Title: ETFA – Electron transfer flavoprotein subunit alpha, Sus scrofa

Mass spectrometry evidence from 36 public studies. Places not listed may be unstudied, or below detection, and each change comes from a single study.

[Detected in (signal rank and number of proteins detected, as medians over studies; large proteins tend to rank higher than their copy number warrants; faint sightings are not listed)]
- left ventricle	rank 53 of 5000 (1 study)
- right ventricle	rank 58 of 5000 (1 study)
- left atrium	rank 62 of 5200 (1 study)
- right atrium	rank 73 of 5200 (1 study)
- liver	rank 74 of 3700 (2 studies, 69 to 80)
- heart left ventricle	rank 66 of 2400 (2 studies, 47 to 85)
- longissimus dorsi muscle	rank 130 of 5100 (1 study)
- heart	rank 93 of 2400 (1 study)
- duodenum	rank 150 of 3500 (1 study)
- jejunum	rank 180 of 3500 (1 study)
- stomach pylorus	rank 170 of 3000 (1 study)
- ileum	rank 180 of 3300 (1 study)
- pancreatic ductal organoids	rank 300 of 8300 (1 study)
- kidney	rank 200 of 3300 (1 study)
- pancreas	rank 290 of 6500 (2 studies, 260 to 320)
- distal colon	rank 210 of 3200 (1 study)
- skeletal muscle	rank 170 of 1900 (2 studies, 160 to 170)
- heart	rank 160 of 1400 (1 study)
- cerebral cortex	rank 310 of 4600 (1 study)
- granulosa cells	rank 310 of 3700 (2 studies, 200 to 420)
- sperm	rank 210 of 1700 (1 study)
- caudate nucleus	rank 380 of 5100 (1 study)
- peripheral blood mononuclear cells	rank 290 of 2800 (1 study)
- sperm	rank 240 of 1800 (1 study)
- jejunum	rank 210 of 1300 (1 study)
- proximal colon	rank 350 of 3500 (1 study)
- stomach fundus	rank 300 of 2400 (1 study)
- cecum	rank 370 of 3500 (1 study)
- jejunum (Sus scrofa domesticus with Porcine epidemic diarrhea virus)	rank 260 of 1300 (1 study)
- lung	rank 480 of 4200 (2 studies, 400 to 550)
- glomerulus	rank 290 of 1400 (1 study)
- breast	rank 370 of 2200 (1 study)
- lung	rank 550 of 4600 (1 study)
- IPEC-J2 cells	rank 370 of 2000 (1 study)
- IPEC-J2 cells (Sus scrofa with Salmonella enterica)	rank 390 of 2100 (1 study)
- endometrium	rank 620 of 5100 (1 study)
- anterior pituitary cells	rank 700 of 6400 (1 study)
- lung lower lobe	rank 490 of 3200 (1 study)
- lung upper lobe	rank 520 of 2900 (1 study)
- bladder urothelium	rank 220 of 490 (1 study)
- airway leukocytes	rank 540 of 2400 (1 study)
- artery	rank 630 of 2100 (1 study)
- fermented sausage (Sus scrofa with Lactococcus lactis)	rank 740 of 1900 (1 study)
- skeletal muscle	rank 520 of 780 (1 study)
- pituitary gland	rank 2100 of 6400 (1 study)

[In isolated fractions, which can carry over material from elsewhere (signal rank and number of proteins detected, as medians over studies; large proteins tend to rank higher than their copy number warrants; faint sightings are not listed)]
- liver, cytosol	rank 62 of 1300 (1 study)
- kidney, cytosol	rank 94 of 1600 (1 study)
- liver, microsomes	rank 180 of 1600 (1 study)
- liver, microsomes	rank 200 of 1800 (1 study)
- artery, decellularized extracellular matrix	rank 640 of 2400 (1 study)

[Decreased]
- 6 months vs 0 months old, small-body Lijiang pigs — longissimus dorsi muscle of small-body Lijiang pigs — 2x (n=3)
- Duchenne muscular dystrophy model (DMD exon 52 deletion) vs wild type — skeletal muscle (tibialis cranialis) of 3.5-month-old pigs — 1.9x (n=3)